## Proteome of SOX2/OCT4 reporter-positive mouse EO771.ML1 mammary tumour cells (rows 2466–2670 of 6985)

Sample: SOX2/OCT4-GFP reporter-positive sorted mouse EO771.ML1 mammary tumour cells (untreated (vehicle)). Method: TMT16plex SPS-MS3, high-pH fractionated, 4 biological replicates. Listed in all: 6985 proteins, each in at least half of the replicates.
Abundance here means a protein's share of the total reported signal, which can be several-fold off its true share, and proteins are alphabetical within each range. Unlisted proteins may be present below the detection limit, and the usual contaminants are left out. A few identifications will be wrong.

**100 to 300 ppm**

| gene | name |
| --- | --- |
| Aars2 | Alanine--tRNA ligase, mitochondrial |
| Acbd6 | Acyl-CoA-binding domain-containing protein 6 |
| Adpgk | ADP-dependent glucokinase |
| Alg2 | Alpha-1,3/1,6-mannosyltransferase ALG2 |
| Alg5 | Glyco_trans_2-like domain-containing protein |
| Ankmy2 | Ankyrin repeat and MYND domain-containing protein 2 |
| Arhgap1 | Uncharacterized protein |
| Arhgap10 | Rho GTPase-activating protein 10 |
| Arpc4 | Actin-related protein 2/3 complex subunit 4 |
| Atp6v1d | V-type proton ATPase subunit D |
| Bmp2k | BMP-2-inducible protein kinase |
| Btf3l4 | Transcription factor BTF3 |
| Bub1 | Mitotic checkpoint serine/threonine-protein kinase BUB1 |
| Camk2d | Calcium/calmodulin-dependent protein kinase type II subunit delta |
| Camk2g | Calcium/calmodulin-dependent protein kinase type II subunit gamma |
| Casc3 | Protein CASC3 |
| Ccz1 | Vacuolar fusion protein CCZ1 homolog |
| Cd151 | CD151 antigen |
| Cebpb | CCAAT/enhancer-binding protein beta |
| Cenpv | Centromere protein V |
| Chlsn | Cholesin |
| Chm | Rab proteins geranylgeranyltransferase component A |
| Ciao1 | Probable cytosolic iron-sulfur protein assembly protein CIAO1 |
| Cnnm3 | Metal transporter CNNM3 |
| Coa7 | Cytochrome c oxidase assembly factor 7 |
| Col4a2 | Collagen, type IV, alpha 2 |
| Cope | Coatomer subunit epsilon |
| Coro1b | Coronin-1B |
| Cox7a2 | Cytochrome c oxidase subunit 7A2, mitochondrial |
| Cpt2 | Carnitine O-palmitoyltransferase 2, mitochondrial |
| Crkl | Crk-like protein |
| Crlf3 | Cytokine receptor-like factor 3 |
| Crot | Peroxisomal carnitine O-octanoyltransferase |
| Crtap | Cartilage-associated protein |
| Crybg3 | Beta/gamma crystallin domain-containing protein 3 |
| Cyb5 | Cytochrome b-5, isoform CRA_a |
| Dcp2 | m7GpppN-mRNA hydrolase |
| Ddost | Dolichyl-diphosphooligosaccharide--protein glycosyltransferase 48 kDa subunit |
| Dhodh | Dihydroorotate dehydrogenase (quinone), mitochondrial |
| Dhx33 | ATP-dependent RNA helicase DHX33 |
| Dnpep | Uncharacterized protein |
| Dock10 | Dedicator of cytokinesis protein 10 |
| Dus2 | tRNA-dihydrouridine(20) synthase [NAD(P)+]-like |
| Dus3l | tRNA-dihydrouridine(47) synthase |
| Ect2 | Protein ECT2 |
| Edf1 | Endothelial differentiation-related factor 1 |
| Eef1e1 | Eukaryotic translation elongation factor 1 epsilon-1 |
| Efhd2 | EF-hand domain-containing protein D2 |
| Eif4e | Uncharacterized protein |
| Eif4enif1 | Eukaryotic translation initiation factor 4E transporter |
| Ergic2 | Endoplasmic reticulum-Golgi intermediate compartment protein 2 |
| Erlin1 | Erlin-1 |
| Etfb | Electron transfer flavoprotein subunit beta |
| Exosc7 | Exosome complex exonuclease RRP42 |
| Fam3c | DNA segment, Chr 6, Wayne State University 176, expressed, isoform CRA_f |
| Fastkd2 | FAST kinase domain-containing protein 2, mitochondrial |
| Fbxo38 | F-box only protein 38 |
| Fer | Tyrosine-protein kinase Fer |
| Flot1 | Flotillin |
| Foxk1 | Forkhead box protein K1 |
| Frmd6 | FERM domain-containing protein 6 |
| Fryl | FRY-like transcription coactivator |
| Gab1 | GRB2-associated-binding protein 1 |
| Gabpa | GA-binding protein alpha chain |
| Galk1 | Galactokinase 1 |
| Gga3 | ADP-ribosylation factor-binding protein GGA3 |
| Gna11 | Guanine nucleotide binding protein, alpha 11 |
| Gyk | glycerol kinase |
| Hip1 | Huntingtin-interacting protein 1 |
| Hspbp1 | Hsp70-binding protein 1 |
| Icam1 | Ig-like domain-containing protein |
| Ifi211 | Interferon-activable protein 211 |
| Igfbp4 | Insulin-like growth factor-binding protein 4 |
| Il1rap | Interleukin-1 receptor accessory protein |
| Ilkap | Integrin-linked kinase-associated serine/threonine phosphatase 2C |
| Ints14 | Integrator complex subunit 14 |
| Ipo11 | Importin-11 |
| Iscu | Iron-sulfur cluster assembly enzyme ISCU |
| Itm2c | Integral membrane protein 2C |
| Ivns1abp | Influenza virus NS1A-binding protein homolog |
| Jpt1 | Jupiter microtubule associated homolog 1 |
| Kank2 | KN motif and ankyrin repeat domain-containing protein 2 |
| Kat7 | Histone acetyltransferase KAT7 |
| Kpna3 | Importin subunit alpha-4 |
| Krt8 | Keratin, type II cytoskeletal 8 |
| Lcmt1 | Leucine carboxyl methyltransferase 1 |
| Ldah | Lipid droplet-associated hydrolase |
| Limk2 | LIM domain kinase 2 |
| Ltbp1 | Latent-transforming growth factor beta-binding protein 1 |
| Mafg | Transcription factor MafG |
| Magi1 | Membrane-associated guanylate kinase, WW and PDZ domain-containing protein 1 |
| Map6 | Microtubule-associated protein 6 |
| Mapk7 | Mitogen-activated protein kinase 7 |
| Mcm3ap | Germinal-center associated nuclear protein |
| Mesd | LRP chaperone MESD |
| Mga | MAX gene-associated protein |
| Mgarp | Protein MGARP |
| Mipep | Mitochondrial intermediate peptidase |
| Mre11a | Double-strand break repair protein |
| Mrpl37 | Large ribosomal subunit protein mL37 |
| Mrps15 | Small ribosomal subunit protein uS15m |
| Mrps26 | Small ribosomal subunit protein mS26 |
| Mrps7 | Small ribosomal subunit protein uS7m |
| Mrtfa | Myocardin-related transcription factor A |
| Mthfd2 | Bifunctional methylenetetrahydrofolate dehydrogenase/cyclohydrolase, mitochondrial |
| Mvk | Mevalonate kinase |
| Myl12b | Myosin regulatory light chain 12B |
| Myo10 | Unconventional myosin-X |
| Naa10 | N-acetyltransferase ARD1 homolog (S. cerevisiae), isoform CRA_e |
| Nav3 | Neuron navigator 3 |
| Nbr1 | Next to BRCA1 gene 1 protein |
| Ncapg2 | Condensin-2 complex subunit G2 |
| Ncoa5 | Nuclear receptor coactivator 5 |
| Ncor2 | Nuclear receptor corepressor 2 |
| Ndrg1 | Uncharacterized protein |
| Ndufa12 | NADH dehydrogenase [ubiquinone] 1 alpha subcomplex subunit 12 |
| Ndufc2 | NADH dehydrogenase [ubiquinone] 1 subunit C2 |
| Nqo1 | NAD(P)H dehydrogenase, quinone 1 |
| Nt5c3b | 7-methylguanosine phosphate-specific 5'-nucleotidase |
| Nuf2 | Kinetochore protein Nuf2 |
| Nxn | Nucleoredoxin |
| Odr4 | Protein odr-4 homolog |
| Pcyt1a | Choline-phosphate cytidylyltransferase A |
| Pdcd10 | Programmed cell death protein 10 |
| Pdcl3 | Phosducin-like protein 3 |
| Pdp1 | [Pyruvate dehydrogenase [acetyl-transferring]]-phosphatase 1, mitochondrial |
| Pdzd8 | PDZ domain-containing protein 8 |
| Phax | Phosphorylated adapter RNA export protein |
| Pi4kb | Phosphatidylinositol 4-kinase beta |
| Plekha2 | Pleckstrin homology domain-containing family A member 2 |
| Polb | DNA polymerase beta |
| Polrmt | DNA-directed RNA polymerase |
| Ppp1r9b | Neurabin-2 |
| Prim2 | DNA primase large subunit |
| Psmd10 | 26S proteasome non-ATPase regulatory subunit 10 |
| Ptprj | Receptor-type tyrosine-protein phosphatase eta |
| Pxk | PX domain-containing protein kinase-like protein |
| Rabep2 | Rab GTPase-binding effector protein 2 |
| Rabl6 | Rab-like protein 6 |
| Rap2c | Ras-related protein Rap-2c |
| Rbm22 | Pre-mRNA-splicing factor RBM22 |
| Rbm42 | RNA-binding protein 42 |
| Reps1 | RalBP1-associated Eps domain-containing protein 1 |
| Rhou | Rho-related GTP-binding protein RhoU |
| Riok1 | Serine/threonine-protein kinase RIO1 |
| Rnf214 | RING finger protein 214 |
| Rngtt | mRNA-capping enzyme |
| Rpa3 | Replication protein A 14 kDa subunit |
| Rpl27 | Large ribosomal subunit protein eL27 |
| Rpl31 | MCG126194, isoform CRA_a |
| Rprd1b | Regulation of nuclear pre-mRNA domain-containing protein 1B |
| Rrn3 | RNA polymerase I-specific transcription initiation factor RRN3 |
| Rrp7a | Ribosomal RNA-processing protein 7 homolog A |
| Sap18 | Histone deacetylase complex subunit SAP18 |
| Scaf4 | SR-related and CTD-associated factor 4 |
| Scpep1 | Carboxypeptidase |
| Sdc4 | Syndecan-4 |
| Sema4c | Semaphorin-4C |
| Sephs1 | Selenide, water dikinase 1 |
| Setd7 | Histone-lysine N-methyltransferase SETD7 |
| Sh3bp1 | SH3 domain-binding protein 1 |
| Sh3gl1 | SH3-domain GRB2-like 1 |
| Sh3glb2 | Endophilin-B2 |
| Slc6a6 | Sodium- and chloride-dependent taurine transporter |
| Smarcd1 | SWI/SNF-related matrix-associated actin-dependent regulator of chromatin subfamily D member 1 |
| Smpd4 | Sphingomyelin phosphodiesterase 4 |
| Smtn | Smoothelin |
| Sorbs1 | Sorbin and SH3 domain-containing protein 1 |
| Sos1 | Son of sevenless homolog 1 |
| Spcs2 | Signal peptidase complex subunit 2 |
| Sptlc2 | Serine palmitoyltransferase 2 |
| Srp9 | Signal recognition particle 9 kDa protein |
| Srsf9 | Serine/arginine-rich splicing factor 9 |
| Stmn1 | Stathmin |
| Stom | Stomatin |
| Stt3b | Dolichyl-diphosphooligosaccharide--protein glycosyltransferase subunit STT3B |
| Stub1 | E3 ubiquitin-protein ligase CHIP |
| Tacc1 | Transforming acidic coiled-coil-containing protein 1 |
| Taok1 | non-specific serine/threonine protein kinase |
| Tars3 | Threonine--tRNA ligase 2, cytoplasmic |
| Tbc1d10a | TBC1 domain family, member 10a |
| Tbl1x | F-box-like/WD repeat-containing protein TBL1X |
| Tex30 | Testis-expressed protein 30 |
| Thg1l | Probable tRNA(His) guanylyltransferase |
| Tial1 | Tial1 cytotoxic granule-associated RNA binding protein-like 1, isoform CRA_c |
| Timm50 | Mitochondrial import inner membrane translocase subunit TIM50 |
| Tlk2 | Serine/threonine-protein kinase tousled-like 2 |
| Tox4 | HMG box domain-containing protein |
| Tp53 | Cellular tumor antigen p53 |
| Trmt5 | tRNA (guanine(37)-N(1))-methyltransferase |
| Trps1 | Trps1 protein |
| Tubgcp3 | Gamma-tubulin complex component |
| U2af1 | MCG14259, isoform CRA_a |
| Ube2l3 | E2 ubiquitin-conjugating enzyme |
| Ubp1 | Upstream-binding protein 1 |
| Ubqln1 | Ubiquilin-1 |
| Ubqln4 | Ubiquilin-4 |
| Usp1 | Ubiquitin carboxyl-terminal hydrolase 1 |
| Vipas39 | Vps16_C domain-containing protein |
| Vps33a | Vacuolar protein sorting-associated protein 33A |
| Vps36 | GLUE N-terminal domain-containing protein |
| Wdr44 | WD repeat-containing protein 44 |
| Zmym1 | Zinc finger, MYM domain containing 1, isoform CRA_b |
| Znf280c | Zinc finger protein 280C |
| Zswim8 | Zinc finger SWIM domain-containing protein 8 |